## Homo sapiens SETD1B – Histone-lysine N-methyltransferase SETD1B [Q9UPS6]

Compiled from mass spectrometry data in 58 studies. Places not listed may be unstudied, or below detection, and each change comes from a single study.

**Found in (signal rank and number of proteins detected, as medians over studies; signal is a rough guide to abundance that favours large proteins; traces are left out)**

transplanted colon organoids  #730 of 6700 (1 study)
melanoma  #2000 of 7300 (1 study)
IMR-90 cells  #2400 of 8800 (1 study)
D283 Med cells  #2600 of 9600 (1 study)
cardiac organoids  #2700 of 6600 (1 study)
colon organoids  #3100 of 7400 (1 study)
Merkel cell carcinoma xenograft tumor (Homo sapiens with Mus musculus)  #4400 of 11000 (1 study)
HaCaT cells (Homo sapiens with Human alphaherpesvirus 1)  #3500 of 6600 (1 study)
HaCaT cells  #3600 of 6600 (1 study)
colon goblet cells  #3600 of 6800 (1 study)
cultured cancer cells  #4100 of 8300 (1 study)
MAST109 cells  #4400 of 8700 (1 study)
iPSC-derived retinal pigment epithelium  #4100 of 7600 (1 study)
Mast97 cells  #4600 of 8700 (1 study)
SH-SY5Y cells  #4800 of 8700 (3 studies, 2600 to 6300)
HCT116 cells  #5500 of 11000 (1 study)
KBM-7 cells  #4600 of 7500 (1 study)
HEK293 cells  #5700 of 11000 (1 study)
A2780 cells  #4700 of 7300 (1 study)
KCNR cells  #5100 of 8700 (1 study)
K562 cells  #4700 of 7300 (2 studies, 4600 to 4800)
THP-1 cells  #4700 of 7100 (1 study)
CD34+ hematopoietic stem/progenitor cells  #4800 of 7000 (1 study)
medulloblastoma  #5200 of 8200 (1 study)
medulloblastoma tumor  #5200 of 8300 (1 study)
iPSC-derived dopaminergic neurons  #5400 of 8800 (1 study)
Huh7 cells  #6300 of 11000 (1 study)
OPM-2 cells  #5400 of 8100 (1 study)
HepG2 cells  #5500 of 8200 (1 study)
1321N1 cells  #6300 of 11000 (1 study)
LS1034 cells  #5500 of 7900 (1 study)
SK-MEL-28 cells  #6500 of 11000 (1 study)
MDA-MB-468 cells  #6700 of 11000 (1 study)
trophectoderm-like cells  #6000 of 8600 (1 study)
lymphoma cell lines  #6200 of 9100 (1 study)
iPSC-derived cardiomyocytes  #7400 of 11000 (1 study)

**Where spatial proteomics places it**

nucleus  NCI-H1568 cells, NCI-H1975 cells, NCI-H2009 cells
nucleoplasm  HEK293 cells

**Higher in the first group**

embryoid bodies differentiated from human hi12 iPSCs vs human hi12 induced pluripotent stem cells | embryoid bodies vs iPSCs | 1.8× (n=3)
H9 human embryonic stem cells differentiating into induced neurons by NGN2 induction | day 4 vs day 0 of neuronal differentiation | 1.5× (n=2)
H9 human embryonic stem cells differentiating into induced neurons by NGN2 induction | day 6 vs day 0 of neuronal differentiation | 1.6× (n=2)
H9 human embryonic stem cells differentiating into induced neurons by NGN2 induction | day 8 vs day 0 of neuronal differentiation | 1.3× (n=2)
H9 human embryonic stem cells differentiating into induced neurons by NGN2 induction | day 10 vs day 0 of neuronal differentiation | 1.4× (n=2)
H9 human embryonic stem cells differentiating into induced neurons by NGN2 induction | day 12 vs day 0 of neuronal differentiation | 1.3× (n=2)
human iPSC-derived cells carrying doxycycline-inducible NGN2, cultured feeder-free | day 7 of neuronal induction vs undifferentiated iPSCs | 1.6× (n=3)
human iPSC-derived cells carrying doxycycline-inducible NGN2, cultured feeder-free | day 14 of neuronal induction vs undifferentiated iPSCs | 2.3× (n=3)
human KOLF2.1J iPSCs differentiated into neurons in culture | day 7 of neuronal differentiation vs undifferentiated iPSCs | 2.2× (n=5)
human KOLF2.1J iPSCs differentiated into neurons in culture | day 21 of neuronal differentiation vs undifferentiated iPSCs | 9.8× (n=5)
human Ff-I01 iPSCs differentiated into hepatocyte-like cells in 2D culture | day 7 of differentiation vs day 0 iPSCs | 1.4× (n=3)
human MCF7 breast cancer cells | long-term estrogen-deprived (LTED) cells in their own estrogen-free medium vs parental cells in normal medium | 1.6× (n=3)
human MEL202 uveal melanoma cells with SF3B1 R625G mutation | talazoparib (50 nM, 48 h) vs DMSO | 1.3× (n=3)
human PaTu-8902 pancreatic cancer cells | 5 uM brequinar (7 days) vs DMSO | 1.7× (n=3)
human ReNcell neural stem cells differentiated into neurons | day 3 vs day 0 of neuronal induction, 2D culture | 1.4× (n=2)
human ReNcell neural stem cells differentiated into neurons | day 18 vs day 0 of neuronal induction, 3D culture | 1.8× (n=2)
human SH-SY5Y neuroblastoma cells | differentiated vs undifferentiated, wild type | quantified only in Diff WT (n=3)

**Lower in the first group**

primary B cells isolated from human peripheral blood and cultured | EBV infection (4 days) vs uninfected | 1.8× (n=3)
primary B cells isolated from human peripheral blood and cultured | EBV infection (7 days) vs uninfected | 2.1× (n=3)
primary B cells isolated from human peripheral blood and cultured | EBV infection (14 days) vs uninfected | 2.2× (n=3)
primary B cells isolated from human peripheral blood and cultured | EBV infection (28 days) vs uninfected | 2.1× (n=3)
human HEK293T cells | chronic heat stress 39 °C for 4 days vs 37 °C, Hsp90β knockout | 2.5× (n=3)
human SW1222 colorectal cancer cells | hypoxia vs normoxia, both at pH 7.4 | 1.7× (n=3)

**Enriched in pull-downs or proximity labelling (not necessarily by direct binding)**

engineered vascular tissues (fibrin-based 3D hydrogels) from primary human aortic smooth muscle cells, deglycosylated | guanidine-extracted ECM-enriched fraction vs tissue lysis buffer soluble fraction | 8.1× (n=7)
streptavidin BioID pull-downs from human HEK293 T-REx Flp-In cells | BirA*-CAPAM pull-down vs BirA* alone | quantified only in CAPAM bait (n=3)
endogenous immunoprecipitations from human HEK293T cells | RBBP5 IP vs IgG control IP | quantified only in RBBP5 IP (n=3)
Strep-Tactin pull-downs from human HEK293T cell lysate | H1.2 pull-down vs empty beads | quantified only in H1.2 (n=3)
Strep-tag pull-downs from human HEK293T cell lysate with recombinant H1.2 bait vs Strep-tag pull-downs from human HEK293T cell lysate with no bait protein | H1.2 pull-down vs beads only | quantified only in H1.2 wild-type (n=3)
streptavidin pull-downs from human U2OS Flp-In T-REx cells expressing TurboID fusions, induced with tetracycline for 24 h | TurboID-Δ133p53β pull-down vs TurboID alone | quantified only in Δ133p53β (n=3)

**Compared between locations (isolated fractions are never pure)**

Homo sapiens CD4+ T cells | nucleus vs cytosol, resting cells | 1.6× higher (n=3)

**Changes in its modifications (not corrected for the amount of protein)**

K979 acetylation (Q9UPS6): human HAP1 cells | MS-275 (3 µM, 24 h) vs untreated | 1.7× lower (n=3)
S1130 phosphorylation (Q9UPS6): differentiated human SGBS adipocytes at day 12 | 2 µM rosiglitazone vs solvent control | 1.5× higher (n=4)
S1130 phosphorylation (Q9UPS6): differentiated human SGBS adipocytes at day 12 vs human SGBS preadipocytes | differentiated adipocytes (solvent) vs preadipocytes | 4.9× lower (n=4)
S1240 phosphorylation (A0A0A0MQV9): human skin-derived mast cells cultured from skin | SCF (8 min) vs untreated | 2.2× higher (n=3)
S1240 phosphorylation (A0A0A0MQV9): human skin-derived mast cells cultured from skin | SCF (30 min) vs untreated | 2.8× higher (n=3)
S1240 phosphorylation (A0A0A0MQV9): human skin-derived mast cells cultured from foreskin tissue | SCF (8 min) vs untreated | 2.2× higher (n=3)
S1240 phosphorylation (A0A0A0MQV9): human skin-derived mast cells cultured from foreskin tissue | SCF (30 min) vs untreated | 2.8× higher (n=3)
S986 phosphorylation (Q9UPS6): human OVCAR-8 ovarian cancer cells | brigatinib (2.5 µM, 24 h) vs untreated | 1.5× lower (n=3)
S986 phosphorylation (Q9UPS6): human RPE1 epithelial cells | DYRK1B-SFB overexpression (doxycycline, 36 h) vs DYRK1B control line | 1.4× lower (n=2)
S994 phosphorylation (Q9UPS6): human BL-2 Burkitt lymphoma cells | 30 min anti-IgM stimulation vs unstimulated, both with DMSO solvent | 1.5× lower (n=2)
S994 phosphorylation (A0A0A0MQV9): human skin-derived mast cells cultured from skin | SCF (30 min) vs untreated | 2.9× lower (n=3)
S994 phosphorylation (A0A0A0MQV9): human skin-derived mast cells cultured from foreskin tissue | SCF (30 min) vs untreated | 2.9× lower (n=3)
T1515 phosphorylation (A0A0A0MQV9): human skin-derived mast cells cultured from skin | SCF (8 min) vs untreated | quantified only in SCF 8 min (n=3)
T1558 phosphorylation (Q9UPS6): human BT-474 cells | 10% serum (10 min) vs untreated | 5.1× higher (n=4)
T1558 phosphorylation (Q9UPS6): human cardiac myocytes (HCM) in culture | 10% serum (10 min) vs untreated | 3.9× higher (n=4)
T1558 phosphorylation (Q9UPS6): human HaCaT cells | 10% serum (10 min) vs untreated | 28× higher (n=4)
T1558 phosphorylation (Q9UPS6): human HepG2 cells | 10% serum (10 min) vs untreated | 2.9× higher (n=4)
T1558 phosphorylation (Q9UPS6): human MIA PaCa-2 cells | 10% serum (10 min) vs untreated | 2.8× higher (n=4)
T1558 phosphorylation (Q9UPS6): human ML-1 cells | 10% serum (10 min) vs untreated | 12× higher (n=4)
T265 phosphorylation (Q9UPS6): human HaCaT cells | 10% serum (10 min) vs untreated | 5.4× higher (n=4)
T276 phosphorylation (Q9UPS6): human cardiac myocytes (HCM) in culture | 10% serum (10 min) vs untreated | 4.1× higher (n=4)
T276 phosphorylation (Q9UPS6): human HaCaT cells | 10% serum (10 min) vs untreated | 4.6× higher (n=4)
T276 phosphorylation (Q9UPS6): human ML-1 cells | 10% serum (10 min) vs untreated | 7.1× higher (n=4)
T381 phosphorylation (Q9UPS6): human cardiac myocytes (HCM) in culture | 10% serum (10 min) vs untreated | 2.4× higher (n=4)
T381 phosphorylation (A0A0A0MQV9): human RPE-1 retinal pigment epithelial cells | DYRK1A(WT)-SFB overexpression vs parental | 1.5× lower (n=4)
T909 phosphorylation (Q9UPS6): human NCI-H358 lung cancer cells | MRTX1257 (24 h) vs DMSO | 2× lower (n=4)
T909 phosphorylation (Q9UPS6): human MIA PaCa-2 pancreatic cancer cells | MRTX1257 (24 h) vs DMSO | 1.7× lower (n=4)
T909 phosphorylation (A0A0A0MQV9): human RPE-1 retinal pigment epithelial cells | DYRK1A(WT)-SFB overexpression vs parental | 2.6× lower (n=4)
T909 phosphorylation (A0A0A0MQV9): human RPE-1 retinal pigment epithelial cells | kinase-dead DYRK1A(K188R)-SFB vs wild-type DYRK1A-SFB overexpression | 2.5× higher (n=4)
Y1763 phosphorylation (Q9UPS6): human BT-474 cells | 10% serum (10 min) vs untreated | 43× higher (n=4)
Y1763 phosphorylation (Q9UPS6): human ML-1 cells | 10% serum (10 min) vs untreated | 3.4× higher (n=4)
Y400 phosphorylation (Q9UPS6): human cardiac myocytes (HCM) in culture | 10% serum (10 min) vs untreated | 5× higher (n=4)